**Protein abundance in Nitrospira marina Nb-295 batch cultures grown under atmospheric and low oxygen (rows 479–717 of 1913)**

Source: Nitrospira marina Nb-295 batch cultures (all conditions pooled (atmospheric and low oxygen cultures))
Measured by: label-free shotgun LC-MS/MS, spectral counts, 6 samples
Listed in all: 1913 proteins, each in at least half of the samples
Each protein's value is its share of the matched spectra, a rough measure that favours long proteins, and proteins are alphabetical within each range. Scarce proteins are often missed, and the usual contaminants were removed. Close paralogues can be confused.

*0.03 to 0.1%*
2597406500 – LX98DRAFT_0021 Uncharacterized protein conserved in bacteria
2597406510 – LX98DRAFT_0031 Predicted Rossmann fold nucleotide-binding protein
2597406515 – LX98DRAFT_0036 RNA recognition motif
2597406540 – LX98DRAFT_0061 hypothetical protein
2597406543 – LX98DRAFT_0064 hypothetical protein
2597406544 – LX98DRAFT_0065 Superfamily I DNA and RNA helicases
2597406553 – LX98DRAFT_0074 methylthioadenosine phosphorylase (EC 2.4.2.28)
2597406555 – LX98DRAFT_0076 DNA mismatch repair protein MutL
2597406589 – LX98DRAFT_0110 sulfate adenylyltransferase subunit 2 (EC 2.7.7.4)
2597406597 – LX98DRAFT_0118 Peroxiredoxin
2597406652 – LX98DRAFT_0173 hypothetical protein
2597406666 – LX98DRAFT_0187 Uncharacterized conserved protein
2597406680 – LX98DRAFT_0201 N-acetylglutamate kinase (EC 2.7.2.8)
2597406723 – LX98DRAFT_0244 FeS cluster assembly scaffold IscU
2597406728 – LX98DRAFT_0249 penicillin-binding protein, 1A family
2597406732 – LX98DRAFT_0253 Iron-sulfur cluster assembly accessory protein
2597406744 – LX98DRAFT_0265 Membrane proteins related to metalloendopeptidases
2597406763 – LX98DRAFT_0284 hypothetical protein
2597406796 – LX98DRAFT_0317 HB1, ASXL, restriction endonuclease HTH domain
2597406812 – LX98DRAFT_0333 hypothetical protein
2597406826 – LX98DRAFT_0347 transaldolase (EC 2.2.1.2)
2597406841 – LX98DRAFT_0362 Uncharacterized conserved protein
2597406869 – LX98DRAFT_0390 Transcriptional regulator containing GAF, AAA-type ATPase, and DNA binding domains
2597406892 – LX98DRAFT_0413 von Willebrand factor type A domain
2597406898 – LX98DRAFT_0419 GTP cyclohydrolase I
2597406902 – LX98DRAFT_0423 ATPase components of ABC transporters with duplicated ATPase domains
2597406920 – LX98DRAFT_0441 Predicted Zn-dependent peptidases
2597406930 – LX98DRAFT_0451 phosphoglycerate mutase (EC 5.4.2.1)
2597406951 – LX98DRAFT_0472 Phosphate starvation-inducible protein PhoH, predicted ATPase
2597406980 – LX98DRAFT_0501 Peptidase family M48
2597406989 – LX98DRAFT_0510 AAA-like domain
2597407019 – LX98DRAFT_0540 proteasome, beta subunit, bacterial type
2597407033 – LX98DRAFT_0554 ribosomal protein L19, bacterial type
2597407037 – LX98DRAFT_0558 signal recognition particle subunit FFH/SRP54 (srp54)
2597407051 – LX98DRAFT_0572 Methyltransferase domain
2597407077 – LX98DRAFT_0598 4-hydroxy-3-methylbut-2-enyl diphosphate reductase (EC 1.17.1.2)
2597407084 – LX98DRAFT_0605 folate-binding protein YgfZ
2597407087 – LX98DRAFT_0608 thiazole biosynthesis enzyme
2597407150 – LX98DRAFT_0671 Protein of unknown function (DUF3047)
2597407152 – LX98DRAFT_0673 Uncharacterized conserved protein
2597407153 – LX98DRAFT_0674 Uncharacterized conserved protein
2597407172 – LX98DRAFT_0693 Uncharacterized component of anaerobic dehydrogenases
2597407174 – LX98DRAFT_0695 Radical SAM superfamily
2597407178 – LX98DRAFT_0699 NHL repeat
2597407181 – LX98DRAFT_0702 Cytochrome c554 and c-prime
2597407182 – LX98DRAFT_0703 Cytochrome c554 and c-prime
2597407188 – LX98DRAFT_0709 KpsF/GutQ family protein
2597407196 – LX98DRAFT_0717 Predicted phosphohydrolases
2597407201 – LX98DRAFT_0722 Predicted dehydrogenase
2597407202 – LX98DRAFT_0723 glucose-1-phosphate cytidylyltransferase
2597407203 – LX98DRAFT_0724 Nucleoside-diphosphate-sugar epimerases
2597407220 – LX98DRAFT_0741 asparagine synthase (glutamine-hydrolyzing)
2597407240 – LX98DRAFT_0761 ATPases involved in chromosome partitioning
2597407286 – LX98DRAFT_0807 Uncharacterized conserved protein
2597407306 – LX98DRAFT_0827 acetyl-CoA carboxylase carboxyltransferase subunit alpha
2597407310 – LX98DRAFT_0831 Outer membrane receptor proteins, mostly Fe transport
2597407315 – LX98DRAFT_0836 Glucoamylase and related glycosyl hydrolases
2597407361 – LX98DRAFT_0882 Pyruvate/2-oxoglutarate dehydrogenase complex, dehydrogenase (E1) component, eukaryotic type, beta subunit
2597407362 – LX98DRAFT_0883 Pyruvate/2-oxoglutarate dehydrogenase complex, dihydrolipoamide acyltransferase (E2) component, and related enzymes
2597407364 – LX98DRAFT_0885 Uncharacterized protein, possibly involved in utilization of glycolate and propanediol
2597407433 – LX98DRAFT_0954 hypothetical protein
2597407518 – LX98DRAFT_1039 LSU ribosomal protein L13P
2597407523 – LX98DRAFT_1044 1-deoxy-D-xylulose 5-phosphate reductoisomerase (EC 1.1.1.267)
2597407528 – LX98DRAFT_1049 hypothetical protein
2597407542 – LX98DRAFT_1063 hypothetical protein
2597407556 – LX98DRAFT_1077 Methyltransferase domain
2597407590 – LX98DRAFT_1111 Cu/Zn superoxide dismutase
2597407613 – LX98DRAFT_1134 P pilus assembly/Cpx signaling pathway, periplasmic inhibitor/zinc-resistance associated protein
2597407641 – LX98DRAFT_1162 hypothetical protein
2597407687 – LX98DRAFT_1208 hypothetical protein
2597407694 – LX98DRAFT_1215 diaminopimelate epimerase (EC 5.1.1.7)
2597407740 – LX98DRAFT_1261 Tetratricopeptide repeat
2597407757 – LX98DRAFT_1278 Protease II
2597407762 – LX98DRAFT_1283 translation elongation factor P
2597407768 – LX98DRAFT_1289 hypothetical protein
2597407830 – LX98DRAFT_1351 ATPase components of ABC transporters with duplicated ATPase domains
2597407866 – LX98DRAFT_1387 glucose-6-phosphate 1-dehydrogenase
2597407891 – LX98DRAFT_1412 hypothetical protein
2597407900 – LX98DRAFT_1421 Domain of unknown function (DUF4136)
2597407903 – LX98DRAFT_1424 hypothetical protein
2597407909 – LX98DRAFT_1430 ATPase, P-type (transporting), HAD superfamily, subfamily IC/heavy metal translocating P-type ATPase
2597407932 – LX98DRAFT_1453 Domain of unknown function (DUF4410)
2597407938 – LX98DRAFT_1459 hypothetical protein
2597407940 – LX98DRAFT_1461 Starvation-inducible outer membrane lipoprotein
2597407990 – LX98DRAFT_1511 hypothetical protein
2597407991 – LX98DRAFT_1512 Predicted signal-transduction protein containing cAMP-binding and CBS domains
2597408017 – LX98DRAFT_1538 endopeptidase Clp ATP-binding regulatory subunit (clpX)
2597408023 – LX98DRAFT_1544 20S proteasome, alpha and beta subunits
2597408030 – LX98DRAFT_1551 Nucleoside-diphosphate-sugar epimerases
2597408043 – LX98DRAFT_1564 thioredoxin
2597408060 – LX98DRAFT_1581 hypothetical protein
2597408070 – LX98DRAFT_1591 Dinucleotide-utilizing enzymes involved in molybdopterin and thiamine biosynthesis family 2
2597408090 – LX98DRAFT_1611 type VI secretion-associated protein, ImpA family
2597408093 – LX98DRAFT_1614 Hemolysin-coregulated protein (uncharacterized)
2597408110 – LX98DRAFT_1631 Rhs element Vgr protein
2597408133 – LX98DRAFT_1654 2-dehydropantoate 2-reductase
2597408163 – LX98DRAFT_1684 Restriction endonuclease
2597408223 – LX98DRAFT_1744 DNA or RNA helicases of superfamily II
2597408227 – LX98DRAFT_1748 hypothetical protein
2597408248 – LX98DRAFT_1769 methylthioribose-1-phosphate isomerase (EC 5.3.1.23)
2597408250 – LX98DRAFT_1771 HDIG domain
2597408259 – LX98DRAFT_1780 Uncharacterized protein conserved in bacteria
2597408261 – LX98DRAFT_1782 Uncharacterized conserved protein
2597408270 – LX98DRAFT_1791 ATPases involved in chromosome partitioning
2597408299 – LX98DRAFT_1820 Helicase conserved C-terminal domain/DSHCT (NUC185) domain
2597408324 – LX98DRAFT_1845 Protein of unknown function (DUF3897)
2597408330 – LX98DRAFT_1851 HEAT repeats
2597408341 – LX98DRAFT_1862 dihydroorotase (EC 3.5.2.3)
2597408348 – LX98DRAFT_1869 Uncharacterized conserved protein
2597408350 – LX98DRAFT_1871 GTP-binding protein LepA
2597408351 – LX98DRAFT_1872 signal peptidase I (EC:3.4.21.89). Serine peptidase. MEROPS family S26A
2597408377 – LX98DRAFT_1898 GTP cyclohydrolase II/3,4-dihydroxy-2-butanone 4-phosphate synthase
2597408380 – LX98DRAFT_1901 Co-chaperonin GroES (HSP10)
2597408388 – LX98DRAFT_1909 Hemolysins and related proteins containing CBS domains
2597408399 – LX98DRAFT_1920 tryptophan synthase, alpha chain (EC 4.2.1.20)
2597408442 – LX98DRAFT_1963 transcriptional regulator, TraR/DksA family
2597408452
2597408473 – LX98DRAFT_1994 thioredoxin-disulfide reductase
2597408564 – LX98DRAFT_2085 hypothetical protein
2597408568 – LX98DRAFT_2089 TENA/THI-4/PQQC family
2597408574 – LX98DRAFT_2095 PAS domain S-box
2597408584 – LX98DRAFT_2105 chaperone protein DnaJ
2597408586 – LX98DRAFT_2107 Uncharacterized protein related to plant photosystem II stability/assembly factor
2597408606 – LX98DRAFT_2127 uridylate kinase (EC 2.7.4.22)
2597408607 – LX98DRAFT_2128 ribosome recycling factor
2597408610 – LX98DRAFT_2131 siroheme synthase, N-terminal domain
2597408639 – LX98DRAFT_2160 Mechanosensitive ion channel
2597408646 – LX98DRAFT_2167 6-phosphogluconate dehydrogenase (decarboxylating)
2597408652 – LX98DRAFT_2173 Pyruvate/2-oxoglutarate dehydrogenase complex, dihydrolipoamide dehydrogenase (E3) component, and related enzymes
2597408663 – LX98DRAFT_2184 periplasmic serine protease, Do/DeqQ family
2597408678 – LX98DRAFT_2199 YtxH-like protein
2597408690 – LX98DRAFT_2211 Integral membrane protein (PIN domain superfamily)
2597408692 – LX98DRAFT_2213 phosphomannomutase (EC 5.4.2.8)
2597408707 – LX98DRAFT_2228 Thioredoxin
2597408730 – LX98DRAFT_2251 acyl-[acyl-carrier-protein]--UDP-N-acetylglucosamine O-acyltransferase (EC 2.3.1.129)
2597408731 – LX98DRAFT_2252 3-hydroxyacyl-[acyl-carrier-protein] dehydratase (EC 4.2.1.-)
2597408732 – LX98DRAFT_2253 periplasmic chaperone for outer membrane proteins Skp
2597408733 – LX98DRAFT_2254 Beta-barrel assembly machine subunit BamA
2597408860 – LX98DRAFT_2381 nicotinate-nucleotide-dimethylbenzimidazole phosphoribosyltransferase (EC 2.4.2.21)
2597408864 – LX98DRAFT_2385 cob(II)yrinic acid a,c-diamide reductase (EC 1.16.8.1)
2597408865 – LX98DRAFT_2386 cob(I)yrinic acid a,c-diamide adenosyltransferase (EC 2.5.1.17)
2597408944 – LX98DRAFT_2465 Peptidase family M48
2597408955 – LX98DRAFT_2476 Protein of unknown function (DUF2892)
2597408998 – LX98DRAFT_2519 hypothetical protein
2597409068 – LX98DRAFT_2589 phosphate ABC transporter substrate-binding protein, PhoT family (TC 3.A.1.7.1)
2597409108 – LX98DRAFT_2629 hypothetical protein
2597409119 – LX98DRAFT_2640 tRNA nucleotidyltransferase/poly(A) polymerase
2597409139 – LX98DRAFT_2660 PPIC-type PPIASE domain
2597409145 – LX98DRAFT_2666 Dehydrogenases with different specificities (related to short-chain alcohol dehydrogenases)
2597409160 – LX98DRAFT_2681 Uncharacterized protein involved in an early stage of isoprenoid biosynthesis
2597409184 – LX98DRAFT_2705 two component transcriptional regulator, LuxR family
2597409331 – LX98DRAFT_2852 Universal stress protein UspA and related nucleotide-binding proteins
2597409333 – LX98DRAFT_2854 Response regulator receiver domain/Protein of unknown function (DUF2934)
2597409372 – LX98DRAFT_2893 Uncharacterized protein conserved in bacteria
2597409377 – LX98DRAFT_2898 Cold shock proteins
2597409403 – LX98DRAFT_2924 Response regulator containing CheY-like receiver, AAA-type ATPase, and DNA-binding domains
2597409404 – LX98DRAFT_2925 Universal stress protein UspA and related nucleotide-binding proteins
2597409407 – LX98DRAFT_2928 Universal stress protein UspA and related nucleotide-binding proteins
2597409450 – LX98DRAFT_2971 PAS domain S-box
2597409461 – LX98DRAFT_2982 Protein of unknown function (DUF3365)
2597409482 – LX98DRAFT_3003 hydroxymethylpyrimidine kinase/phosphomethylpyrimidine kinase
2597409516 – LX98DRAFT_3037 Glycosyl transferases group 1
2597409517 – LX98DRAFT_3038 Phytanoyl-CoA dioxygenase (PhyH)
2597409544 – LX98DRAFT_3065 SurA N-terminal domain
2597409584 – LX98DRAFT_3105 NADH-quinone oxidoreductase, F subunit
2597409631 – LX98DRAFT_3152 hypothetical protein
2597409669 – LX98DRAFT_3190 hypothetical protein
2597409675 – LX98DRAFT_3196 Predicted thiamine-pyrophosphate-binding protein
2597409702 – LX98DRAFT_3223 beta-galactosidase
2597409756 – LX98DRAFT_3277 CBS domain
2597409767 – LX98DRAFT_3288 hypothetical protein
2597409789 – LX98DRAFT_3310 tryptophanyl-tRNA synthetase (EC 6.1.1.2)
2597409794 – LX98DRAFT_3315 branched-chain amino acid aminotransferase, group I
2597409795 – LX98DRAFT_3316 ribosomal protein L21
2597409801 – LX98DRAFT_3322 biotin synthase (EC 2.8.1.6)
2597409844 – LX98DRAFT_3365 DNA primase, catalytic core
2597409854 – LX98DRAFT_3375 UDP-N-acetylglucosamine 1-carboxyvinyltransferase (EC 2.5.1.7)
2597409858 – LX98DRAFT_3379 ribosomal protein L31
2597409865 – LX98DRAFT_3386 Uncharacterized protein conserved in bacteria
2597409868 – LX98DRAFT_3389 hypothetical protein
2597409889 – LX98DRAFT_3410 carboxypeptidase Taq (EC:3.4.17.19). Metallo peptidase. MEROPS family M32
2597409933 – LX98DRAFT_3454 protein translocase subunit secY/sec61 alpha
2597409937 – LX98DRAFT_3458 LSU ribosomal protein L18P
2597409948 – LX98DRAFT_3469 ribosomal protein L22, bacterial type
2597409949 – LX98DRAFT_3470 SSU ribosomal protein S19P
2597409951 – LX98DRAFT_3472 LSU ribosomal protein L23P
2597409958 – LX98DRAFT_3479 SSU ribosomal protein S12P
2597409979 – LX98DRAFT_3500 Bacterial nucleoid DNA-binding protein
2597409980 – LX98DRAFT_3501 signal peptide peptidase SppA, 36K type
2597409984 – LX98DRAFT_3505 3-phosphoshikimate 1-carboxyvinyltransferase (EC 2.5.1.19)
2597409985 – LX98DRAFT_3506 Prephenate dehydrogenase
2597409995 – LX98DRAFT_3516 5,10-methylene-tetrahydrofolate dehydrogenase/Methenyl tetrahydrofolate cyclohydrolase
2597410009 – LX98DRAFT_3530 SSU ribosomal protein S18P
2597410011 – LX98DRAFT_3532 SSU ribosomal protein S6P
2597410039 – LX98DRAFT_3560 hypothetical protein
2597410059 – LX98DRAFT_3580 DivIVA domain
2597410065 – LX98DRAFT_3586 cell division protein FtsA
2597410067 – LX98DRAFT_3588 D-alanine--D-alanine ligase
2597410075 – LX98DRAFT_3596 UDP-N-acetylmuramoyl-tripeptide--D-alanyl-D-alanine ligase (EC 6.3.2.10)
2597410080 – LX98DRAFT_3601 asparaginyl-tRNA synthetase (EC 6.1.1.22)
2597410086 – LX98DRAFT_3607 metallophosphoesterase, MG_246/BB_0505 family
2597410111 – LX98DRAFT_3632 Cytochrome c2
2597410112 – LX98DRAFT_3633 Bacterial Cytochrome Ubiquinol Oxidase
2597410117 – LX98DRAFT_3638 Bacterial Cytochrome Ubiquinol Oxidase
2597410122 – LX98DRAFT_3643 4-hydroxy-3-methylbut-2-en-1-yl diphosphate synthase (EC 1.17.4.3)
2597410155 – LX98DRAFT_3676 nitrogen regulatory protein P-II family
2597410182 – LX98DRAFT_3703 NAD-dependent aldehyde dehydrogenases
2597410193 – LX98DRAFT_3714 Glutaredoxin-related protein
2597410212 – LX98DRAFT_3733 GAF domain
2597410214 – LX98DRAFT_3735 Na+/H+ antiporter
2597410234 – LX98DRAFT_3755 PAS domain S-box
2597410266 – LX98DRAFT_3787 hypothetical protein
2597410288 – LX98DRAFT_3809 NADH dehydrogenase subunit I (EC 1.6.5.3)
2597410290 – LX98DRAFT_3811 NADH dehydrogenase subunit D (EC 1.6.5.3)
2597410297 – LX98DRAFT_3818 Putative MetA-pathway of phenol degradation
2597410321 – LX98DRAFT_3842 hypothetical protein
2597410342 – LX98DRAFT_3863 Opacity protein and related surface antigens
2597410378 – LX98DRAFT_3899 hopanoid-associated sugar epimerase
2597410385 – LX98DRAFT_3906 Holliday junction DNA helicase subunit RuvB
2597410426 – LX98DRAFT_3947 hypothetical protein
2597410458 – LX98DRAFT_3979 Deoxycytidine deaminase
2597410470 – LX98DRAFT_3991 Radical SAM superfamily
2597410474 – LX98DRAFT_3995 Beta-lactamase superfamily domain
2597410484 – LX98DRAFT_4005 NCAIR mutase (PurE)-related proteins
2597410493 – LX98DRAFT_4014 phenylalanyl-tRNA synthetase, alpha subunit (EC 6.1.1.20)
2597410497 – LX98DRAFT_4018 bacterial translation initiation factor 3 (bIF-3)
2597410500 – LX98DRAFT_4021 Factor for inversion stimulation Fis, transcriptional activator
2597410503 – LX98DRAFT_4024 transcription-repair coupling factor
2597410529 – LX98DRAFT_4050 histidyl-tRNA synthetase (EC 6.1.1.21)
2597410544 – LX98DRAFT_4065 ATP synthase F1 subcomplex epsilon subunit
2597410604 – LX98DRAFT_4125 hypothetical protein
2597410649 – LX98DRAFT_4170 phosphoglycerate mutase (EC 5.4.2.1)
2597410667 – LX98DRAFT_4188 hypothetical protein
2597410685 – LX98DRAFT_4206 Acetylornithine deacetylase/Succinyl-diaminopimelate desuccinylase and related deacylases
2597410699 – LX98DRAFT_4220 twin arginine-targeting protein translocase, TatA/E family
2597410702 – LX98DRAFT_4223 Predicted glutamine amidotransferases
2597410714 – LX98DRAFT_4235 Conserved domain frequently associated with peptide methionine sulfoxide reductase
2597410716 – LX98DRAFT_4237 Phosphomannomutase
2597410741 – LX98DRAFT_4262 hypothetical protein